## ATP2A2, Sarcoplasmic/endoplasmic reticulum calcium ATPase 2 in Sus scrofa

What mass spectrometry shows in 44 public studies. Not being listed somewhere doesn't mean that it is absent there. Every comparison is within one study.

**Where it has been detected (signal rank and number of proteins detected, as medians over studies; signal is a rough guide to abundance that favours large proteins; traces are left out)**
• heart; no. 10 of 1400 (1 study)
• heart; no. 26 of 1700 (3 studies, 25 to 46)
• anterior pituitary cells; no. 58 of 6400 (1 study)
• fermented sausage (Sus scrofa with Lactococcus lactis); no. 35 of 1900 (1 study)
• heart left ventricle; no. 40 of 2400 (2 studies, 27 to 54)
• granulosa cells; no. 70 of 3700 (2 studies, 57 to 83)
• longissimus dorsi muscle; no. 97 of 5100 (1 study)
• vocal fold; no. 75 of 1600 (1 study)
• caudate nucleus; no. 180 of 5100 (1 study)
• skeletal muscle (thigh); no. 110 of 1700 (1 study)
• skeletal muscle; no. 110 of 1800 (4 studies, 74 to 150)
• pancreatic ductal organoids; no. 290 of 8300 (1 study)
• endometrium; no. 240 of 5100 (1 study)
• biceps femoris muscle; no. 100 of 910 (1 study)
• skeletal muscle (upper arm); no. 140 of 1600 (1 study)
• triceps brachii muscle; no. 110 of 950 (1 study)
• cerebral cortex; no. 250 of 4600 (1 study)
• stomach fundus; no. 240 of 2400 (1 study)
• proximal colon; no. 310 of 3500 (1 study)
• jejunum; no. 200 of 1300 (1 study)
• monocyte-derived macrophages; no. 73 of 170 (1 study)
• monocyte-derived macrophages (Sus scrofa with Suid alphaherpesvirus 1); no. 82 of 200 (1 study)
• jejunum (Sus scrofa domesticus with Porcine epidemic diarrhea virus); no. 210 of 1300 (1 study)
• pancreas; no. 480 of 6500 (2 studies, 360 to 610)
• cecum; no. 360 of 3500 (1 study)
• distal colon; no. 350 of 3200 (1 study)
• artery; no. 330 of 2100 (1 study)
• jejunum; no. 440 of 3500 (1 study)
• bladder urothelium; no. 170 of 490 (1 study)
• IPEC-J2 cells; no. 350 of 2000 (1 study)
• monocyte-derived macrophages (Sus scrofa with African swine fever virus); no. 160 of 420 (2 studies, 100 to 220)
• duodenum; no. 480 of 3500 (1 study)
• IPEC-J2 cells (Sus scrofa with Salmonella enterica); no. 400 of 2100 (1 study)
• skeletal muscle; no. 250 of 780 (1 study)
• lung lower lobe; no. 510 of 3200 (1 study)
• lung upper lobe; no. 540 of 2900 (1 study)
• ileum; no. 590 of 3300 (1 study)
• lung; no. 770 of 4600 (1 study)
• stomach pylorus; no. 620 of 3000 (1 study)
• WSL cells; no. 660 of 3300 (2 studies, 350 to 980)
• lung; no. 770 of 4200 (2 studies, 520 to 1000)
• liver; no. 740 of 3700 (2 studies, 610 to 860)
• kidney; no. 710 of 3300 (1 study)
• breast; no. 590 of 2200 (1 study)
• adenohypophysis; no. 730 of 2600 (1 study)
• airway leukocytes; no. 760 of 2400 (1 study)
• retina; no. 420 of 610 (1 study)
• muscle satellite cells; no. 870 of 2700 (1 study)
• glomerulus; no. 750 of 1400 (1 study)
• peripheral blood mononuclear cells; no. 1300 of 2800 (1 study)

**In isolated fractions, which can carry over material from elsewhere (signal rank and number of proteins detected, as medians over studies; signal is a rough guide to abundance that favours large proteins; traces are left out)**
• gastric parietal cells, tubulovesicles; no. 5 of 2400 (1 study)
• gastric parietal cells, stimulation-associated vesicles; no. 40 of 2400 (1 study)
• heart, extracellular matrix; no. 110 of 530 (1 study)
• artery, decellularized extracellular matrix; no. 430 of 2400 (1 study)
• breast, decellularized extracellular matrix; no. 330 of 1300 (1 study)
• liver, microsomes; no. 430 of 1800 (1 study)

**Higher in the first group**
• 6 months vs 0 months old, large-body Lijiang pigs, in longissimus dorsi muscle of large-body Lijiang pigs: 2.1x (n=3)

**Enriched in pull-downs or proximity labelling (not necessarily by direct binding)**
• CP204L-GFP pull-down vs GFP alone, both mock-infected, in GFP-trap pull-downs from wild boar lung WSL cells stably expressing GFP or CP204L-GFP: 2.9x (n=3)
• CP204L-GFP pull-down vs GFP alone, both infected with ASFV, in GFP-trap pull-downs from wild boar lung WSL cells stably expressing GFP or CP204L-GFP: 3x (n=4)
• VPS39-GFP pull-down vs GFP alone, uninfected, in anti-GFP pull-downs from porcine WSL lung-derived cells expressing VPS39-GFP vs anti-GFP pull-downs from porcine WSL lung-derived cells expressing GFP: 8.4x (n=3)
• VPS39-GFP pull-down vs GFP alone, ASFV-infected, in anti-GFP pull-downs from porcine WSL lung-derived cells expressing VPS39-GFP vs anti-GFP pull-downs from porcine WSL lung-derived cells expressing GFP: 8.5x (n=4)